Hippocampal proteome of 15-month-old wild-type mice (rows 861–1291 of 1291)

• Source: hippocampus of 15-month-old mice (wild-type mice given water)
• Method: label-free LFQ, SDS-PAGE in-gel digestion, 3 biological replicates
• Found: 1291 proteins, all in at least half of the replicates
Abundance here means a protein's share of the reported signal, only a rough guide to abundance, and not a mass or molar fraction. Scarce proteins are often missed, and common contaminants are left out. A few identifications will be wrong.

gene	protein	amount (ppm)
Ndufa5	NADH dehydrogenase [ubiquinone] 1 alpha subcomplex subunit 5	55
Wbp2	WW domain-binding protein 2	55
Tpp2	Tripeptidyl-peptidase 2	54
Ntm	Neurotrimin	54
Ap3b2	AP-3 complex subunit beta-2	54
Hadhb	Trifunctional enzyme subunit beta, mitochondrial	53
Slc1a4	Neutral amino acid transporter A	53
Epha4	Ephrin type-A receptor 4	53
Nudc	Nuclear migration protein nudC	52
Cd200	OX-2 membrane glycoprotein	52
Myl12b/Myl9	Myosin regulatory light chain 12B	52
Elavl1	ELAV-like protein 1	52
Pacs1	Phosphofurin acidic cluster sorting protein 1	52
Cacybp	Calcyclin-binding protein	52
Dclk1	Serine/threonine-protein kinase DCLK1	52
Snrpb/Snrpn	Small nuclear ribonucleoprotein-associated protein B	52
Stxbp5l	Syntaxin-binding protein 5-like	52
Cab39	Calcium-binding protein 39	51
Rbbp9	Serine hydrolase RBBP9	51
Rpl3	Large ribosomal subunit protein uL3	51
Dbnl	Drebrin-like protein	51
Mecr	Enoyl-[acyl-carrier-protein] reductase, mitochondrial	51
Fech	Ferrochelatase, mitochondrial	51
Pcca	Propionyl-CoA carboxylase alpha chain, mitochondrial	51
Pygm	Glycogen phosphorylase, muscle form	51
Gnb3	Guanine nucleotide-binding protein G(I)/G(S)/G(T) subunit beta-3	50
Clpp	ATP-dependent Clp protease proteolytic subunit, mitochondrial	50
P4hb	Protein disulfide-isomerase	50
Rpl19	Large ribosomal subunit protein eL19	50
Ugp2	UTP--glucose-1-phosphate uridylyltransferase	49
Cops7a	COP9 signalosome complex subunit 7a	49
Tardbp	TAR DNA-binding protein 43	49
Gsto1	Glutathione S-transferase omega-1	49
Anxa7	Annexin A7	49
Rufy3	Protein RUFY3	49
Eci1	Enoyl-CoA delta isomerase 1, mitochondrial	49
Plxna4	Plexin-A4	49
Cbr3	Carbonyl reductase [NADPH] 3	49
Cpe	Carboxypeptidase E	49
Adcy9	Adenylate cyclase type 9	49
Atl1	Atlastin-1	48
Dync1li1	Cytoplasmic dynein 1 light intermediate chain 1	48
Ndufa11	NADH dehydrogenase [ubiquinone] 1 alpha subcomplex subunit 11	48
Lap3	Cytosol aminopeptidase	48
Uchl3/Uchl4	Ubiquitin carboxyl-terminal hydrolase isozyme L3	48
Cyfip1	Cytoplasmic FMR1-interacting protein 1	47
Ptprs	Receptor-type tyrosine-protein phosphatase S	47
Hapln2	Hyaluronan and proteoglycan link protein 2	47
Ncam2	Neural cell adhesion molecule 2	47
Fbxl16	F-box/LRR-repeat protein 16	47
Psmc5	26S proteasome regulatory subunit 8	46
Vcan	Versican core protein	46
Bcas1	Breast carcinoma-amplified sequence 1 homolog	46
Pde1a	Dual specificity calcium/calmodulin-dependent 3',5'-cyclic nucleotide phosphodiesterase 1A	46
Plppr4	Phospholipid phosphatase-related protein type 4	46
Rab18	Ras-related protein Rab-18	45
Psmc1	26S proteasome regulatory subunit 4	45
Oat	Ornithine aminotransferase, mitochondrial	45
Psmd2	26S proteasome non-ATPase regulatory subunit 2	45
Rgs7	Regulator of G-protein signaling 7	44
Ckap5	Cytoskeleton-associated protein 5	44
Ipo5	Importin-5	44
Ank3	Ankyrin-3	44
Ppfia3	Liprin-alpha-3	44
Rasal1	RasGAP-activating-like protein 1	44
Tppp3	Tubulin polymerization-promoting protein family member 3	44
Atcay	Caytaxin	43
Psmd5	26S proteasome non-ATPase regulatory subunit 5	43
Gpx4	Phospholipid hydroperoxide glutathione peroxidase GPX4	43
Arhgap1	Rho GTPase-activating protein 1	43
Kcna2/Kcna3	Potassium voltage-gated channel subfamily A member 2	43
Hspa2	Heat shock-related 70 kDa protein 2	43
Eif4a1	Eukaryotic initiation factor 4A-I	43
Sdhc	Succinate dehydrogenase cytochrome b560 subunit, mitochondrial	42
Me3	NADP-dependent malic enzyme, mitochondrial	42
Synpr	Synaptoporin	42
Nherf1	Na(+)/H(+) exchange regulatory cofactor NHE-RF1	42
Ivd	Isovaleryl-CoA dehydrogenase, mitochondrial	42
Adam22	Disintegrin and metalloproteinase domain-containing protein 22	42
Lancl2	LanC-like protein 2	42
Mpp2	MAGUK p55 subfamily member 2	41
Ddx5	Probable ATP-dependent RNA helicase DDX5	41
Gad2	Glutamate decarboxylase 2	41
St13	Hsc70-interacting protein	41
Ptgds	Prostaglandin-H2 D-isomerase	41
Psmd14	26S proteasome non-ATPase regulatory subunit 14	41
Cask	Peripheral plasma membrane protein CASK	41
Smap1	Stromal membrane-associated protein 1	40
Ddx39b/Ddx39a	Spliceosome RNA helicase Ddx39b	40
Wipf3	WAS/WASL-interacting protein family member 3	40
Kif1a	Kinesin-like protein KIF1A	40
Acadl	Long-chain specific acyl-CoA dehydrogenase, mitochondrial	40
Rpl5	Large ribosomal subunit protein uL18	40
Gars1	Glycine--tRNA ligase	40
Gpr37l1	G-protein coupled receptor 37-like 1	39
Crkl	Crk-like protein	39
Fn3krp	Ketosamine-3-kinase	39
Grm5	Metabotropic glutamate receptor 5	39
Gnpda1	Glucosamine-6-phosphate deaminase 1	39
Tpp1	Tripeptidyl-peptidase 1	39
Ppme1	Protein phosphatase methylesterase 1	39
Septin2	Septin-2	39
Wfs1	Wolframin	38
Mtarc2	Mitochondrial amidoxime reducing component 2	38
Acsbg1	Long-chain-fatty-acid--CoA ligase ACSBG1	38
Tpd52l2	Tumor protein D54	38
Epb41l2	Band 4.1-like protein 2	38
Tmed10	Transmembrane emp24 domain-containing protein 10	38
Lonp1	Lon protease homolog, mitochondrial	38
Abi2	Abl interactor 2	38
Fkbp2	Peptidyl-prolyl cis-trans isomerase FKBP2	37
App	Amyloid-beta precursor protein	37
Palm	Paralemmin-1	37
Tpd52	Tumor protein D52	37
Actr3b	Actin-related protein 3B	37
Lrpprc	Leucine-rich PPR motif-containing protein, mitochondrial	37
Necab2	N-terminal EF-hand calcium-binding protein 2	37
Ap1g1	AP-1 complex subunit gamma-1	37
Kbtbd11	Kelch repeat and BTB domain-containing protein 11	36
Pdcd6ip	Programmed cell death 6-interacting protein	36
Ncl	Nucleolin	36
Trio	Triple functional domain protein	36
Macroh2a1	Core histone macro-H2A.1	36
Zc2hc1a	Zinc finger C2HC domain-containing protein 1A	36
Rpn1	Dolichyl-diphosphooligosaccharide--protein glycosyltransferase subunit 1	35
Cyb5r1	NADH-cytochrome b5 reductase 1	35
Dars1	Aspartate--tRNA ligase, cytoplasmic	35
Ube2o	(E3-independent) E2 ubiquitin-conjugating enzyme UBE2O	35
Rps23	Small ribosomal subunit protein uS12	35
Lta4h	Leukotriene A-4 hydrolase	35
Rpl22	Large ribosomal subunit protein eL22	35
Psmd11	26S proteasome non-ATPase regulatory subunit 11	35
Usp7	Ubiquitin carboxyl-terminal hydrolase 7	34
Pea15	Astrocytic phosphoprotein PEA-15	34
Gas7	Growth arrest-specific protein 7	34
Sbf1	Myotubularin-related protein 5	34
Lrrc57	Leucine-rich repeat-containing protein 57	34
Mob4	MOB-like protein phocein	34
Yars1	Tyrosine--tRNA ligase, cytoplasmic	34
Nif3l1	NIF3-like protein 1	33
Sult4a1	Sulfotransferase 4A1	33
Gpc1	Glypican-1	33
Arfip2	Arfaptin-2	33
Nrxn3	Neurexin-3	33
Mtnd4	NADH-ubiquinone oxidoreductase chain 4	33
Agap3	Arf-GAP with GTPase, ANK repeat and PH domain-containing protein 3	33
Coro2b	Coronin-2B	32
Vat1	Synaptic vesicle membrane protein VAT-1 homolog	32
Arl8b	ADP-ribosylation factor-like protein 8B	32
Prkar2b	cAMP-dependent protein kinase type II-beta regulatory subunit	32
Ogt	UDP-N-acetylglucosamine--peptide N-acetylglucosaminyltransferase 110 kDa subunit	32
Flot1	Flotillin-1	32
Thop1	Thimet oligopeptidase	32
Clic4	Chloride intracellular channel protein 4	31
Hdgfl3	Hepatoma-derived growth factor-related protein 3	31
Dnaja2	DnaJ homolog subfamily A member 2	31
Hdgf	Hepatoma-derived growth factor	31
Arhgef2	Rho guanine nucleotide exchange factor 2	31
Snd1	Staphylococcal nuclease domain-containing protein 1	31
Atp1b3	Sodium/potassium-transporting ATPase subunit beta-3	31
Lingo1	Leucine-rich repeat and immunoglobulin-like domain-containing nogo receptor-interacting protein 1	31
Eif2s1	Eukaryotic translation initiation factor 2 subunit 1	31
Gna13	Guanine nucleotide-binding protein subunit alpha-13	31
Itpa	Inosine triphosphate pyrophosphatase	31
Mpst	3-mercaptopyruvate sulfurtransferase	31
Acp1	Low molecular weight phosphotyrosine protein phosphatase	31
Tmem65	Transmembrane protein 65	30
Xpo1	Exportin-1	30
Cryz	Quinone oxidoreductase	30
Blvrb	Flavin reductase (NADPH)	30
Flot2	Flotillin-2	30
Nptx1	Neuronal pentraxin-1	30
Mthfd1l	Monofunctional C1-tetrahydrofolate synthase, mitochondrial	30
Hacd3	Very-long-chain (3R)-3-hydroxyacyl-CoA dehydratase 3	30
Hnrnpul2	Heterogeneous nuclear ribonucleoprotein U-like protein 2	30
Pdia6	Protein disulfide-isomerase A6	30
Nono	Non-POU domain-containing octamer-binding protein	29
Rab8b	Ras-related protein Rab-8B	29
Gltp	Glycolipid transfer protein	29
Agl	Glycogen debranching enzyme	29
Me1	NADP-dependent malic enzyme	29
Prep	Prolyl endopeptidase	29
Srsf5	Serine/arginine-rich splicing factor 5	29
Fus	RNA-binding protein FUS	29
Hnrnpm	Heterogeneous nuclear ribonucleoprotein M	29
Csnk2a2	Casein kinase II subunit alpha'	29
Myo18a	Unconventional myosin-XVIIIa	29
Prrt1	Proline-rich transmembrane protein 1	28
Coro1b	Coronin-1B	28
Fbxo2	F-box only protein 2	28
Strn4	Striatin-4	28
Ociad2	OCIA domain-containing protein 2	28
Ppp5c	Serine/threonine-protein phosphatase 5	28
Alcam	CD166 antigen	27
Tfam	Transcription factor A, mitochondrial	27
Caskin1	Caskin-1	27
Alyref/Alyref2	THO complex subunit 4	27
Khsrp	Far upstream element-binding protein 2	27
Nt5c	5'(3')-deoxyribonucleotidase, cytosolic type	27
Agap2	Arf-GAP with GTPase, ANK repeat and PH domain-containing protein 2	27
Gprc5b	G-protein coupled receptor family C group 5 member B	27
Camk2d	Calcium/calmodulin-dependent protein kinase type II subunit delta	27
Snap47	Synaptosomal-associated protein 47	27
Map6d1	MAP6 domain-containing protein 1	27
Ubqln2	Ubiquilin-2	26
Maoa	Amine oxidase [flavin-containing] A	26
Hnrnpdl	Heterogeneous nuclear ribonucleoprotein D-like	26
Gabrb3	Gamma-aminobutyric acid receptor subunit beta-3	26
Slc24a2	Sodium/potassium/calcium exchanger 2	26
Psmc4	26S proteasome regulatory subunit 6B	26
Actn2	Alpha-actinin-2	25
Psmd6	26S proteasome non-ATPase regulatory subunit 6	25
Gsr	Glutathione reductase, mitochondrial	25
Psmc6	26S proteasome regulatory subunit 10B	25
Sec31a	Protein transport protein Sec31A	25
Cdh2	Cadherin-2	25
Rtcb	RNA-splicing ligase RtcB homolog	25
Arfgap1	ADP-ribosylation factor GTPase-activating protein 1	25
Dock4	Dedicator of cytokinesis protein 4	25
Ahsa1	Activator of 90 kDa heat shock protein ATPase homolog 1	25
Lmna	Prelamin-A/C	25
Appl1	DCC-interacting protein 13-alpha	25
Psmd1	26S proteasome non-ATPase regulatory subunit 1	24
Hsd17b8	(3R)-3-hydroxyacyl-CoA dehydrogenase	24
Wdr47	WD repeat-containing protein 47	24
Ddx3x/D1Pas1	ATP-dependent RNA helicase DDX3X	24
Agk	Acylglycerol kinase, mitochondrial	24
Itpr1	Inositol 1,4,5-trisphosphate-gated calcium channel ITPR1	23
Xpnpep1	Xaa-Pro aminopeptidase 1	23
Fbl	rRNA 2'-O-methyltransferase fibrillarin	23
Pip4k2a	Phosphatidylinositol 5-phosphate 4-kinase type-2 alpha	23
Dlg1	Disks large homolog 1	23
Htt	Huntingtin	23
Acot1/Acot2	Acyl-coenzyme A thioesterase 1	23
Ddx1	ATP-dependent RNA helicase DDX1	23
Capn2	Calpain-2 catalytic subunit	23
Camk2g	Calcium/calmodulin-dependent protein kinase type II subunit gamma	23
Plxna1	Plexin-A1	23
Map2k4	Dual specificity mitogen-activated protein kinase kinase 4	23
Mat2b	Methionine adenosyltransferase 2 subunit beta	23
Myo6	Unconventional myosin-VI	23
Psme1	Proteasome activator complex subunit 1	22
Grin2a	Glutamate receptor ionotropic, NMDA 2A	22
Ctnnd2	Catenin delta-2	22
Eif3a	Eukaryotic translation initiation factor 3 subunit A	22
Unc13a	Protein unc-13 homolog A	22
Tecr	Very-long-chain enoyl-CoA reductase	22
Gnas	Guanine nucleotide-binding protein G(s) subunit alpha isoforms short	21
Snx1	Sorting nexin-1	21
Nipsnap3b	Protein NipSnap homolog 3B	21
Vcl	Vinculin	21
Gria3	Glutamate receptor 3	21
Eprs1	Bifunctional glutamate/proline--tRNA ligase	21
Pdk3	[Pyruvate dehydrogenase (acetyl-transferring)] kinase isozyme 3, mitochondrial	21
Dpp3	Dipeptidyl peptidase 3	21
Cntnap2	Contactin-associated protein-like 2	21
Atic	Bifunctional purine biosynthesis protein ATIC	21
Bcat1	Branched-chain-amino-acid aminotransferase, cytosolic	21
Samm50	Sorting and assembly machinery component 50 homolog	21
Hgs	Hepatocyte growth factor-regulated tyrosine kinase substrate	21
Psmc2	26S proteasome regulatory subunit 7	21
Lrrc7	Leucine-rich repeat-containing protein 7	21
Serpina1c/Serpina1a	Alpha-1-antitrypsin 1-3	21
Psmd3	26S proteasome non-ATPase regulatory subunit 3	21
Pa2g4	Proliferation-associated protein 2G4	20
Erp29	Endoplasmic reticulum resident protein 29	20
Copb1	Coatomer subunit beta	20
Ap3m2	AP-3 complex subunit mu-2	20
Aco1	Cytoplasmic aconitate hydratase	20
Mthfd1	C-1-tetrahydrofolate synthase, cytoplasmic	19
Mapk10	Mitogen-activated protein kinase 10	19
Prkar1a	cAMP-dependent protein kinase type I-alpha regulatory subunit	19
Ipo7	Importin-7	19
Vps26b	Vacuolar protein sorting-associated protein 26B	19
Etfdh	Electron transfer flavoprotein-ubiquinone oxidoreductase, mitochondrial	19
Syncrip	Heterogeneous nuclear ribonucleoprotein Q	19
Dpp10	Inactive dipeptidyl peptidase 10	19
Vars1	Valine--tRNA ligase	19
Nap1l1	Nucleosome assembly protein 1-like 1	18
Psmd13	26S proteasome non-ATPase regulatory subunit 13	18
Nap1l4	Nucleosome assembly protein 1-like 4	18
Pip4k2c	Phosphatidylinositol 5-phosphate 4-kinase type-2 gamma	18
Nnt	NAD(P) transhydrogenase, mitochondrial	18
Prkcsh	Glucosidase 2 subunit beta	18
Aldh9a1	4-trimethylaminobutyraldehyde dehydrogenase	18
Slc12a2	Solute carrier family 12 member 2	18
Ampd2	AMP deaminase 2	18
Dcps	m7GpppX diphosphatase	18
Aimp1	Aminoacyl tRNA synthase complex-interacting multifunctional protein 1	18
Lin7b	Protein lin-7 homolog B	18
Eea1	Early endosome antigen 1	18
Aldh1b1	Aldehyde dehydrogenase X, mitochondrial	18
Gdap1	Ganglioside-induced differentiation-associated protein 1	18
Eif3b	Eukaryotic translation initiation factor 3 subunit B	18
Relch	RAB11-binding protein RELCH	17
Sipa1l1	Signal-induced proliferation-associated 1-like protein 1	17
Nckipsd	NCK-interacting protein with SH3 domain	17
Rapgef4	Rap guanine nucleotide exchange factor 4	17
Hspa1a/Hspa1b	Heat shock 70 kDa protein 1A	17
Gad1	Glutamate decarboxylase 1	17
RTRAF	RNA transcription, translation and transport factor protein	17
Shank1	SH3 and multiple ankyrin repeat domains protein 1	17
Cops3	COP9 signalosome complex subunit 3	17
Adam11	Disintegrin and metalloproteinase domain-containing protein 11	17
Pgd	6-phosphogluconate dehydrogenase, decarboxylating	17
Gsn	Gelsolin	17
Hccs	Holocytochrome c-type synthase	17
Ak5	Adenylate kinase isoenzyme 5	17
Csde1	Cold shock domain-containing protein E1	16
Celf2	CUGBP Elav-like family member 2	16
Cadm4	Cell adhesion molecule 4	16
Adam23	Disintegrin and metalloproteinase domain-containing protein 23	16
Cdh13	Cadherin-13	16
Fkbp4	Peptidyl-prolyl cis-trans isomerase FKBP4	16
Pals2	Protein PALS2	16
Pls3	Plastin-3	16
Mtcl3	Microtubule cross-linking factor 3	16
Lcmt1	Leucine carboxyl methyltransferase 1	16
Strn	Striatin	16
Ppp2r5d	Serine/threonine-protein phosphatase 2A 56 kDa regulatory subunit	16
Endod1	Endonuclease domain-containing 1 protein	16
Cdipt	CDP-diacylglycerol--inositol 3-phosphatidyltransferase	16
Sec22b	Vesicle-trafficking protein SEC22b	16
Rdh14	Retinol dehydrogenase 14	16
Copa	Coatomer subunit alpha	15
Nars1	Asparagine--tRNA ligase, cytoplasmic	15
Clvs1	Clavesin-1	15
Mras	Ras-related protein M-Ras	15
Clasp2	CLIP-associating protein 2	15
Scai	Protein SCAI	15
Pld3	5'-3' exonuclease PLD3	15
Kcnma1	Calcium-activated potassium channel subunit alpha-1	15
Slc2a1	Solute carrier family 2, facilitated glucose transporter member 1	15
Eif4b	Eukaryotic translation initiation factor 4B	15
Adk	Adenosine kinase	15
Eif3c	Eukaryotic translation initiation factor 3 subunit C	15
Sdr39u1	Epimerase family protein SDR39U1	15
Rab3gap2	Rab3 GTPase-activating protein non-catalytic subunit	15
Bcan	Brevican core protein	15
Twf1	Twinfilin-1	14
Sccpdh	Saccharopine dehydrogenase-like oxidoreductase	14
Eps15l1	Epidermal growth factor receptor substrate 15-like 1	14
Gk	Glycerol kinase	14
Snrpa	U1 small nuclear ribonucleoprotein A	14
Prrt3	Proline-rich transmembrane protein 3	14
Upf1	Regulator of nonsense transcripts 1	14
Adap1	ArfGAP with dual PH domains 1	14
Dgkb	Diacylglycerol kinase beta	14
Txnrd1	Thioredoxin reductase 1, cytoplasmic	14
Lgals1	Galectin-1	14
Adprh	ADP-ribosylhydrolase ARH1	14
Pccb	Propionyl-CoA carboxylase beta chain, mitochondrial	13
Myadm	Myeloid-associated differentiation marker	13
Tln1	Talin-1	13
Uso1	General vesicular transport factor p115	13
Mecp2	Methyl-CpG-binding protein 2	13
Ilf3	Interleukin enhancer-binding factor 3	13
Huwe1	E3 ubiquitin-protein ligase HUWE1	13
Cul3	Cullin-3	13
Rpl9	Large ribosomal subunit protein uL6	13
Acadsb	Short/branched chain specific acyl-CoA dehydrogenase, mitochondrial	13
Numbl	Numb-like protein	13
Iars1	Isoleucine--tRNA ligase, cytoplasmic	13
Psmc3	26S proteasome regulatory subunit 6A	13
Mccc1	Methylcrotonoyl-CoA carboxylase subunit alpha, mitochondrial	13
Wars1	Tryptophan--tRNA ligase, cytoplasmic	13
Nagk	N-acetyl-D-glucosamine kinase	13
Pfas	Phosphoribosylformylglycinamidine synthase	12
Gmps	GMP synthase [glutamine-hydrolyzing]	12
Tbc1d10b	TBC1 domain family member 10B	12
G3bp2	Ras GTPase-activating protein-binding protein 2	12
Farsb	Phenylalanine--tRNA ligase beta subunit	12
Slc7a5	Large neutral amino acids transporter small subunit 1	12
Trim2	Tripartite motif-containing protein 2	12
Ilf2	Interleukin enhancer-binding factor 2	12
Itsn1	Intersectin-1	11
Pithd1	PITH domain-containing protein 1	11
Smpd3	Sphingomyelin phosphodiesterase 3	11
Mars1	Methionine--tRNA ligase, cytoplasmic	11
Acot9/Acot10	Acyl-coenzyme A thioesterase 9, mitochondrial	11
Acsf2	Medium-chain acyl-CoA ligase ACSF2, mitochondrial	11
Camk4	Calcium/calmodulin-dependent protein kinase type IV	11
Vps51	Vacuolar protein sorting-associated protein 51 homolog	11
Rars1	Arginine--tRNA ligase, cytoplasmic	11
Farsa	Phenylalanine--tRNA ligase alpha subunit	11
Kif5b	Kinesin-1 heavy chain	11
Wasf3	Actin-binding protein WASF3	11
Ddost	Dolichyl-diphosphooligosaccharide--protein glycosyltransferase 48 kDa subunit	10
Sec14l2	SEC14-like protein 2	10
Gps1	COP9 signalosome complex subunit 1	10
Rbbp4	Histone-binding protein RBBP4	10
Ehd1	EH domain-containing protein 1	10
Rgs14	Regulator of G-protein signaling 14	10
Gsk3a	Glycogen synthase kinase-3 alpha	9.9
Ptpn11	Tyrosine-protein phosphatase non-receptor type 11	9.9
Gnl1	Guanine nucleotide-binding protein-like 1	9.9
Cracdl	Capping protein inhibiting regulator of actin like	9.8
Ppp2r5c	Serine/threonine-protein phosphatase 2A 56 kDa regulatory subunit gamma isoform	9.8
Rab3gap1	Rab3 GTPase-activating protein catalytic subunit	9.7
Kif2a	Kinesin-like protein KIF2A	9.5
Pde1b	Dual specificity calcium/calmodulin-dependent 3',5'-cyclic nucleotide phosphodiesterase 1B	9.4
Fry	Protein furry homolog	9.4
Acad9	Complex I assembly factor ACAD9, mitochondrial	9.2
Usp14	Ubiquitin carboxyl-terminal hydrolase 14	9
Rabggta	Geranylgeranyl transferase type-2 subunit alpha	9
Nptxr	Neuronal pentraxin receptor	9
Stk39	STE20/SPS1-related proline-alanine-rich protein kinase	8.9
Elmo2	Engulfment and cell motility protein 2	8.8
Cul5	Cullin-5	8.8
Pcyox1	Prenylcysteine oxidase 1	8.7
Rims1	Regulating synaptic membrane exocytosis protein 1	8.3
Eif2s3x	Eukaryotic translation initiation factor 2 subunit 3, X-linked	8.1
Avl9	Late secretory pathway protein AVL9 homolog	8.1
Dgkz	Diacylglycerol kinase zeta	7.6
Wdr37	WD repeat-containing protein 37	7.6
Sik3	Serine/threonine-protein kinase SIK3	7.4
Mug1/Mug2	Murinoglobulin-1	7.4
Ermn	Ermin	7.3
Ddx6	Probable ATP-dependent RNA helicase DDX6	7.2
Slk	STE20-like serine/threonine-protein kinase	7.1
Aldh1a1/Aldh1a7	Aldehyde dehydrogenase 1A1	7.1
Hip1r	Huntingtin-interacting protein 1-related protein	7
Exoc1	Exocyst complex component 1	6.9
Pnpo	Pyridoxine-5'-phosphate oxidase	6.7
Acadm	Medium-chain specific acyl-CoA dehydrogenase, mitochondrial	6.6
Capn5	Calpain-5	5.8
Kiaa0513	Uncharacterized protein KIAA0513	5.7
Exoc5	Exocyst complex component 5	5.5
Actc1/Acta1	Actin, alpha cardiac muscle 1	5
Lmnb1	Lamin-B1	5
Coq6	Ubiquinone biosynthesis monooxygenase COQ6, mitochondrial	4.7